# Protein content of cultured rat oligodendrocytes after control siRNA electroporation [1-371 of 2974]

Oligodendrocyte precursor cells were purified by immunopanning from the cortices of young rat pups, briefly expanded with PDGF-AA, and electroporated with a non-targeting control siRNA pool. They were then allowed to differentiate into oligodendrocytes for three days before whole-cell lysis and isobaric-tag proteomics.

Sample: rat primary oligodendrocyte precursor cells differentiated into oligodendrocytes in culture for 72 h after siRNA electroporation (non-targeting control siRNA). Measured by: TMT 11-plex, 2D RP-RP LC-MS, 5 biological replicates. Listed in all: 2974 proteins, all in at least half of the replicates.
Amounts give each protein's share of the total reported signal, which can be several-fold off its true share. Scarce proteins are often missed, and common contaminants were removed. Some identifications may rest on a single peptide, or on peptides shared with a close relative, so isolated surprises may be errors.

gene	protein	amount (ppm)
Tuba1a	Tubulin alpha-1A chain	20000
Q00715	Histone H2B type 1	19000
Cnp	2',3'-cyclic-nucleotide 3'-phosphodiesterase	17000
Eef1a1	Elongation factor 1-alpha 1	17000
Mbp	Myelin basic protein	17000
Fasn	Fatty acid synthase	14000
Eef2	Elongation factor 2	11000
Dync1h1	Cytoplasmic dynein 1 heavy chain 1	9800
Hspa8	Heat shock cognate 71 kDa protein	9000
Atp5f1a	ATP synthase F(1) complex subunit alpha, mitochondrial	8000
H4c2	Histone H4	7900
P02262	Histone H2A type 1	7600
Actb	Actin, cytoplasmic 1	7600
Dpysl2	Dihydropyrimidinase-related protein 2	6900
Vim	Vimentin	6400
Cfl1	Cofilin-1	6200
Pfn1	Profilin-1	6000
Hspa5	Endoplasmic reticulum chaperone BiP	5600
Eno1	Alpha-enolase	5500
Gfap	Glial fibrillary acidic protein	5400
Tkt	Transketolase	5300
Pdia3	Protein disulfide-isomerase A3	5200
Fscn1	Fascin	5200
Ppia	Peptidyl-prolyl cis-trans isomerase A	5100
Cltc	Clathrin heavy chain 1	5000
Gapdh	Glyceraldehyde-3-phosphate dehydrogenase	4800
Ckb	Creatine kinase B-type	4700
Hsp90b1	Endoplasmin	4600
Hsp90ab1	Heat shock protein HSP 90-beta	4600
Sirt2	NAD-dependent protein deacetylase sirtuin-2	4400
Vcp	Transitional endoplasmic reticulum ATPase	4300
Atp5f1b	ATP synthase F(1) complex catalytic subunit beta, mitochondrial	4300
Ldha	L-lactate dehydrogenase A chain	4200
Sptan1	Spectrin alpha chain, non-erythrocytic 1	4000
Fabp5	Fatty acid-binding protein 5	3900
Acly	ATP-citrate synthase	3900
Pgk1	Phosphoglycerate kinase 1	3700
Plp1	Myelin proteolipid protein	3500
H1-4	Histone H1.4	3500
Idh1	Isocitrate dehydrogenase [NADP] cytoplasmic	3400
Map1a	Microtubule-associated protein 1A	3400
Bcas1	Breast carcinoma-amplified sequence 1 homolog	3300
Canx	Calnexin	3300
Anxa6	Annexin A6	3200
Calr	Calreticulin	3200
Pkm	Pyruvate kinase PKM	3200
Ywhae	14-3-3 protein epsilon	3100
Hspd1	60 kDa heat shock protein, mitochondrial	3100
Hsp90aa1	Heat shock protein HSP 90-alpha	3000
Plec	Plectin	2900
Hnrnpu	Heterogeneous nuclear ribonucleoprotein U	2900
Pebp1	Phosphatidylethanolamine-binding protein 1	2900
Aldoa	Fructose-bisphosphate aldolase A	2900
Rps3a	Small ribosomal subunit protein eS1	2800
Taldo1	Transaldolase	2800
Ncl	Nucleolin	2700
P4hb	Protein disulfide-isomerase	2700
Uba1	Ubiquitin-like modifier-activating enzyme 1	2600
Calm1	Calmodulin-1	2600
Reep5	Receptor expression-enhancing protein 5	2600
Fabp7	Fatty acid-binding protein, brain	2500
Rps9	Small ribosomal subunit protein uS4	2500
Itpr2	Inositol 1,4,5-trisphosphate-gated calcium channel ITPR2	2400
Hspa4	Heat shock 70 kDa protein 4	2400
Macf1	Microtubule-actin cross-linking factor 1	2400
Cct5	T-complex protein 1 subunit epsilon	2400
Hnrnpk	Heterogeneous nuclear ribonucleoprotein K	2400
Got2	Aspartate aminotransferase, mitochondrial	2400
Rpl4	Large ribosomal subunit protein uL4	2400
Eef1g	Elongation factor 1-gamma	2300
Cct2	T-complex protein 1 subunit beta	2200
Dbi	Acyl-CoA-binding protein	2200
Pabpc1	Polyadenylate-binding protein 1	2200
Ywhaz	14-3-3 protein zeta/delta	2200
Rpl7a	Large ribosomal subunit protein eL8	2200
Mdh2	Malate dehydrogenase, mitochondrial	2200
Hspa9	Stress-70 protein, mitochondrial	2100
Rpl7	Large ribosomal subunit protein uL30	2100
Cct3	T-complex protein 1 subunit gamma	2100
Eif4a2	Eukaryotic initiation factor 4A-II	2100
Aars1	Alanine--tRNA ligase, cytoplasmic	2000
Rps3	Small ribosomal subunit protein uS3	2000
Rpl10a	Large ribosomal subunit protein uL1	2000
Rplp0	Large ribosomal subunit protein uL10	2000
Map1b	Microtubule-associated protein 1B	2000
Dpysl4	Dihydropyrimidinase-related protein 4	2000
Gdi2	Rab GDP dissociation inhibitor beta	2000
Stip1	Stress-induced-phosphoprotein 1	1900
Hnrnpm	Heterogeneous nuclear ribonucleoprotein M	1900
Phyhipl	Phytanoyl-CoA hydroxylase-interacting protein-like	1900
Rpl23a	Large ribosomal subunit protein uL23	1900
Hnrnpa2b1	Heterogeneous nuclear ribonucleoproteins A2/B1	1900
Eif5a	Eukaryotic translation initiation factor 5A-1	1900
Tcp1	T-complex protein 1 subunit alpha	1800
Rps4x	Small ribosomal subunit protein eS4	1800
Tubb2b	Tubulin beta-2B chain	1800
Rps19	Small ribosomal subunit protein eS19	1800
Npm1	Nucleophosmin	1800
Hmgb1	High mobility group protein B1	1800
Atp2a2	Sarcoplasmic/endoplasmic reticulum calcium ATPase 2	1800
Prdx1	Peroxiredoxin-1	1800
Myh9	Myosin-9	1800
Cs	Citrate synthase, mitochondrial	1700
Nono	Non-POU domain-containing octamer-binding protein	1700
Ppib	Peptidyl-prolyl cis-trans isomerase B	1700
Nme2	Nucleoside diphosphate kinase B	1700
Cand1	Cullin-associated NEDD8-dissociated protein 1	1700
Atp5f1c	ATP synthase F(1) complex subunit gamma, mitochondrial	1700
Eif3a	Eukaryotic translation initiation factor 3 subunit A	1700
Rps2	Small ribosomal subunit protein uS5	1700
Gdi1	Rab GDP dissociation inhibitor alpha	1700
Ap2a2	AP-2 complex subunit alpha-2	1600
Mdh1	Malate dehydrogenase, cytoplasmic	1600
Wdr1	WD repeat-containing protein 1	1600
Cct4	T-complex protein 1 subunit delta	1600
Hspe1	10 kDa heat shock protein, mitochondrial	1600
Lmnb1	Lamin-B1	1600
Lrpprc	Leucine-rich PPR motif-containing protein, mitochondrial	1600
Rtn4	Reticulon-4	1600
Atp5pd	ATP synthase peripheral stalk subunit d, mitochondrial	1600
Hmgcs1	Hydroxymethylglutaryl-CoA synthase, cytoplasmic	1600
Atp5po	ATP synthase peripheral stalk subunit OSCP, mitochondrial	1600
H1-5	Histone H1.5	1600
Ahcy	Adenosylhomocysteinase	1500
Pdia4	Protein disulfide-isomerase A4	1500
Rack1	Small ribosomal subunit protein RACK1	1500
Cap1	Adenylyl cyclase-associated protein 1	1500
Vapa	Vesicle-associated membrane protein-associated protein A	1500
Rps13	Small ribosomal subunit protein uS15	1500
Actn4	Alpha-actinin-4	1500
Stmn1	Stathmin	1400
Rpl26	Large ribosomal subunit protein uL24	1400
Hyou1	Hypoxia up-regulated protein 1	1400
Tufm	Elongation factor Tu, mitochondrial	1400
Tubb5	Tubulin beta-5 chain	1400
Dstn	Destrin	1400
Sec31a	Protein transport protein Sec31A	1400
Snd1	Staphylococcal nuclease domain-containing protein 1	1400
Rps16	Small ribosomal subunit protein uS9	1400
Rpl3	Large ribosomal subunit protein uL3	1400
Prmt1	Protein arginine N-methyltransferase 1	1300
Rps11	Small ribosomal subunit protein uS17	1300
Aldoc	Fructose-bisphosphate aldolase C	1300
Fdps	Farnesyl pyrophosphate synthase	1300
Glud1	Glutamate dehydrogenase 1, mitochondrial	1300
Rpl13	Large ribosomal subunit protein eL13	1300
Park7	Parkinson disease protein 7 homolog	1300
Hadha	Trifunctional enzyme subunit alpha, mitochondrial	1300
Rpl36a	Large ribosomal subunit protein eL42	1300
Serbp1	SERPINE1 mRNA-binding protein 1	1300
Rps17	Small ribosomal subunit protein eS17	1300
Dctn1	Dynactin subunit 1	1300
Akr1b1	Aldo-keto reductase family 1 member B1	1300
Septin7	Septin-7	1300
Tubb4b	Tubulin beta-4B chain	1300
Rpn1	Dolichyl-diphosphooligosaccharide--protein glycosyltransferase subunit 1	1300
Hdlbp	Vigilin	1300
Kif5b	Kinesin-1 heavy chain	1300
Trim28	Transcription intermediary factor 1-beta	1200
Bin1	Myc box-dependent-interacting protein 1	1200
Copb1	Coatomer subunit beta	1200
Rhoa	Transforming protein RhoA	1200
Vdac1	Non-selective voltage-gated ion channel VDAC1	1200
Mapre1	Microtubule-associated protein RP/EB family member 1	1200
Rpl6	Large ribosomal subunit protein eL6	1200
Slc25a3	Solute carrier family 25 member 3	1200
Lmna	Prelamin-A/C	1200
Psmc1	26S proteasome regulatory subunit 4	1200
Ugt8	2-hydroxyacylsphingosine 1-beta-galactosyltransferase	1200
Rtcb	RNA-splicing ligase RtcB homolog	1200
Ldhb	L-lactate dehydrogenase B chain	1200
Marcks	Myristoylated alanine-rich C-kinase substrate	1200
Tpt1	Translationally-controlled tumor protein	1200
Pgam1	Phosphoglycerate mutase 1	1200
Gpi	Glucose-6-phosphate isomerase	1200
Xpo1	Exportin-1	1200
Dars1	Aspartate--tRNA ligase, cytoplasmic	1200
Prdx2	Peroxiredoxin-2	1100
Eif3c	Eukaryotic translation initiation factor 3 subunit C	1100
Psmd2	26S proteasome non-ATPase regulatory subunit 2	1100
Rpl17	Large ribosomal subunit protein uL22	1100
Yars1	Tyrosine--tRNA ligase, cytoplasmic	1100
Cdc42	Cell division control protein 42 homolog	1100
Ube2n	Ubiquitin-conjugating enzyme E2 N	1100
Acaca	Acetyl-CoA carboxylase 1	1100
H2az1	Histone H2A.Z	1100
Rps6	Small ribosomal subunit protein eS6	1100
Rac1	Ras-related C3 botulinum toxin substrate 1	1100
Pgd	6-phosphogluconate dehydrogenase, decarboxylating	1100
Snrnp200	U5 small nuclear ribonucleoprotein 200 kDa helicase	1100
St13	Hsc70-interacting protein	1100
Hnrnpc	Heterogeneous nuclear ribonucleoprotein C	1000
Hnrnpl	Heterogeneous nuclear ribonucleoprotein L	1000
Myh10	Myosin-10	1000
Psmc3	26S proteasome regulatory subunit 6A	1000
Aco2	Aconitate hydratase, mitochondrial	1000
Ncam1	Neural cell adhesion molecule 1	1000
Dctn2	Dynactin subunit 2	1000
Psmc4	26S proteasome regulatory subunit 6B	1000
Tars1	Threonine--tRNA ligase 1, cytoplasmic	1000
Map4	Microtubule-associated protein 4	1000
Copb2	Coatomer subunit beta'	1000
Acsl3	Fatty acid CoA ligase Acsl3	1000
Fyn	Tyrosine-protein kinase Fyn	1000
Atp5pb	ATP synthase peripheral stalk subunit b, mitochondrial	990
Phgdh	D-3-phosphoglycerate dehydrogenase	990
Nckap1	Nck-associated protein 1	990
Nfasc	Neurofascin	990
Kars1	Lysine--tRNA ligase	990
Immt	MICOS complex subunit Mic60	980
Qki	KH domain-containing RNA-binding protein QKI	980
Cldn11	Claudin-11	980
Hadhb	Trifunctional enzyme subunit beta, mitochondrial	970
Rpl5	Large ribosomal subunit protein uL18	970
Kpnb1	Importin subunit beta-1	970
Arhgdia	Rho GDP-dissociation inhibitor 1	970
Mink1	Misshapen-like kinase 1	970
Eno2	Gamma-enolase	960
Actr1a	Alpha-centractin	950
Por	NADPH--cytochrome P450 reductase	940
Rps18	Small ribosomal subunit protein uS13	940
Rps15a	Small ribosomal subunit protein uS8	940
Ywhaq	14-3-3 protein theta	940
Ddb1	DNA damage-binding protein 1	940
Rps23	Small ribosomal subunit protein uS12	930
Dld	Dihydrolipoyl dehydrogenase, mitochondrial	930
Nudc	Nuclear migration protein nudC	930
Enpp6	Glycerophosphocholine cholinephosphodiesterase ENPP6	930
Ppid	Peptidyl-prolyl cis-trans isomerase D	920
Plaa	Phospholipase A-2-activating protein	920
Coro1b	Coronin-1B	920
Rpl28	Large ribosomal subunit protein eL28	920
Lss	Lanosterol synthase	920
Top1	DNA topoisomerase 1	920
Ddx1	ATP-dependent RNA helicase DDX1	910
Rps20	Small ribosomal subunit protein uS10	910
Rpl35a	Large ribosomal subunit protein eL33	910
Rab7a	Ras-related protein Rab-7a	910
Txn	Thioredoxin	900
Lap3	Cytosol aminopeptidase	900
Sae1	SUMO-activating enzyme subunit 1	890
Ctsd	Cathepsin D	890
Acat2	Acetyl-CoA acetyltransferase, cytosolic	890
Idi1	Isopentenyl-diphosphate Delta-isomerase 1	890
Pafah1b1	Platelet-activating factor acetylhydrolase IB subunit alpha	880
GLTP	Glycolipid transfer protein	870
Vars1	Valine--tRNA ligase	870
Rpl21	Large ribosomal subunit protein eL21	860
Matr3	Matrin-3	860
Hnrnpd	Heterogeneous nuclear ribonucleoprotein D0	850
Psmc2	26S proteasome regulatory subunit 7	850
Rars1	Arginine--tRNA ligase, cytoplasmic	850
Rpl27a	Large ribosomal subunit protein uL15	850
Syncrip	Heterogeneous nuclear ribonucleoprotein Q	850
Glul	Glutamine synthetase	840
Rab10	Ras-related protein Rab-10	840
Psma3	Proteasome subunit alpha type-3	840
Rpl38	Large ribosomal subunit protein eL38	840
Hnrnpa1	Heterogeneous nuclear ribonucleoprotein A1	840
Rpl23	Large ribosomal subunit protein uL14	830
Hk1	Hexokinase-1	830
Ptpn11	Tyrosine-protein phosphatase non-receptor type 11	830
Plxnb3	Plexin-B3	830
Cyp51a1	Lanosterol 14-alpha demethylase	830
Ssb	Lupus La protein homolog	820
Tecr	Very-long-chain enoyl-CoA reductase	810
Rplp2	Large ribosomal subunit protein P2	810
Ddx21	Nucleolar RNA helicase 2	810
Srcin1	SRC kinase signaling inhibitor 1	810
Dpysl3	Dihydropyrimidinase-related protein 3	810
Mthfd1	C-1-tetrahydrofolate synthase, cytoplasmic	810
Psmb2	Proteasome subunit beta type-2	810
Septin2	Septin-2	810
Acad9	Complex I assembly factor ACAD9, mitochondrial	800
Hsph1	Heat shock protein 105 kDa	800
Rpl31	Large ribosomal subunit protein eL31	790
Ddx39b	Spliceosome RNA helicase Ddx39b	790
Tppp	Tubulin polymerization-promoting protein	790
Pa2g4	Proliferation-associated protein 2G4	790
Rps25	Small ribosomal subunit protein eS25	780
Eif3b	Eukaryotic translation initiation factor 3 subunit B	780
Anp32a	Acidic leucine-rich nuclear phosphoprotein 32 family member A	780
Ap2m1	AP-2 complex subunit mu	780
Gnao1	Guanine nucleotide-binding protein G(o) subunit alpha	770
Psmd1	26S proteasome non-ATPase regulatory subunit 1	770
Hsd17b4	Peroxisomal multifunctional enzyme type 2	770
Tpi1	Triosephosphate isomerase	760
G6pdx	Glucose-6-phosphate 1-dehydrogenase	760
Csde1	Cold shock domain-containing protein E1	760
Pdhb	Pyruvate dehydrogenase E1 component subunit beta, mitochondrial	760
Arpc2	Actin-related protein 2/3 complex subunit 2	750
Rpl9	Large ribosomal subunit protein uL6	750
Asrgl1	Isoaspartyl peptidase/L-asparaginase	750
Phb1	Prohibitin 1	740
Mybbp1a	Myb-binding protein 1A	740
Tjp1	Tight junction protein ZO-1	730
Sub1	Activated RNA polymerase II transcriptional coactivator p15	730
Rpn2	Dolichyl-diphosphooligosaccharide--protein glycosyltransferase subunit 2	730
Phb2	Prohibitin-2	730
Ran	GTP-binding nuclear protein Ran	720
Rpl18a	Large ribosomal subunit protein eL20	720
Uqcrc2	Cytochrome b-c1 complex subunit 2, mitochondrial	720
Cntn1	Contactin-1	720
Cbr1	Carbonyl reductase [NADPH] 1	720
Idh2	Isocitrate dehydrogenase [NADP], mitochondrial	710
Psma7	Proteasome subunit alpha type-7	710
Rps7	Small ribosomal subunit protein eS7	710
Dpp3	Dipeptidyl peptidase 3	710
Rab1A	Ras-related protein Rab-1A	710
Slc25a5	ADP/ATP translocase 2	710
Rps5	Small ribosomal subunit protein uS7	700
Gatm	Glycine amidinotransferase, mitochondrial	700
Myo9b	Unconventional myosin-IXb	700
Rpl13a	Large ribosomal subunit protein uL13	700
Pygb	Glycogen phosphorylase, brain form	700
Prdx6	Peroxiredoxin-6	700
Rps10	Small ribosomal subunit protein eS10	690
Dync1li1	Cytoplasmic dynein 1 light intermediate chain 1	690
Gsn	Gelsolin	690
Abcd3	ATP-binding cassette sub-family D member 3	690
Tpp2	Tripeptidyl-peptidase 2	690
Psma4	Proteasome subunit alpha type-4	690
Arcn1	Coatomer subunit delta	690
Atxn10	Ataxin-10	690
Uggt1	UDP-glucose:glycoprotein glucosyltransferase 1	690
Vcl	Vinculin	680
Rps8	Small ribosomal subunit protein eS8	680
Inppl1	Phosphatidylinositol 3,4,5-trisphosphate 5-phosphatase 2	680
Vat1	Synaptic vesicle membrane protein VAT-1 homolog	680
Tpm3	Tropomyosin alpha-3 chain	670
Basp1	Brain acid soluble protein 1	670
Aacs	Acetoacetyl-CoA synthetase	670
Hsd17b12	Very-long-chain 3-oxoacyl-CoA reductase	670
Fbl	rRNA 2'-O-methyltransferase fibrillarin	670
Ap2b1	AP-2 complex subunit beta	670
Klc1	Kinesin light chain 1	660
Atic	Bifunctional purine biosynthesis protein ATIC	660
Bzw1	eIF5-mimic protein 2	660
Glrx3	Glutaredoxin-3	650
Caprin1	Caprin-1	650
Idh3a	Isocitrate dehydrogenase [NAD] subunit alpha, mitochondrial	650
Psmd13	26S proteasome non-ATPase regulatory subunit 13	650
Tfrc	Transferrin receptor protein 1	650
Vdac2	Non-selective voltage-gated ion channel VDAC2	650
Gtf2i	General transcription factor II-I	650
Psma1	Proteasome subunit alpha type-1	650
Rufy3	Protein RUFY3	640
Khsrp	Far upstream element-binding protein 2	640
Pc	Pyruvate carboxylase, mitochondrial	640
Qars1	Glutamine--tRNA ligase	640
Ilk	Scaffold protein ILK	640
Pgap1	GPI inositol-deacylase	630
Acat1	Acetyl-CoA acetyltransferase, mitochondrial	630
Psmc5	26S proteasome regulatory subunit 8	630
Psap	Prosaposin	630
Sacm1l	Phosphatidylinositol-3-phosphatase SAC1	630
Sod1	Superoxide dismutase [Cu-Zn]	630
Eif4a3	Eukaryotic initiation factor 4A-III	630
Ilf3	Interleukin enhancer-binding factor 3	630
Arhgap35	Rho GTPase-activating protein 35	620
Pea15	Astrocytic phosphoprotein PEA-15	620
Tpr	Nucleoprotein TPR	620
Cops2	COP9 signalosome complex subunit 2	620
Fkbp4	Peptidyl-prolyl cis-trans isomerase FKBP4	620
Fh	Fumarate hydratase, mitochondrial	610
Ide	Insulin-degrading enzyme	610
Srp54	Signal recognition particle subunit SRP54	610
Lrrc59	Leucine-rich repeat-containing protein 59	600
Macroh2a1	Core histone macro-H2A.1	600
Rab18	Ras-related protein Rab-18	600
Rps12	Small ribosomal subunit protein eS12	590

Myelin proteins such as MBP, CNP, PLP1 and BCAS1 rank alongside cytoskeletal, translation and chaperone proteins, together with the lipogenic enzymes fatty acid synthase and ATP-citrate synthase, as expected for oligodendrocytes building membrane. GFAP and vimentin are also prominent, so the cultures likely include some astrocytes or less mature glia.